mnmA (tRNA-specific 2-thiouridylase MnmA), Streptococcus pneumoniae

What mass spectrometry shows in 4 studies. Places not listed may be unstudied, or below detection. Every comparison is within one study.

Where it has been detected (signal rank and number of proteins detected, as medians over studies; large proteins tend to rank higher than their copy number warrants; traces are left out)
* cultured cells	#350 of 1100 (4 studies, 230 to 440)

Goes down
* RPMI with galactose vs serum, in cultures of Streptococcus pneumoniae strain 180-15: 1.7-fold (n=6)
* RPMI with galactose vs serum, in cultures of Streptococcus pneumoniae strain 180-2: 1.6-fold (n=6)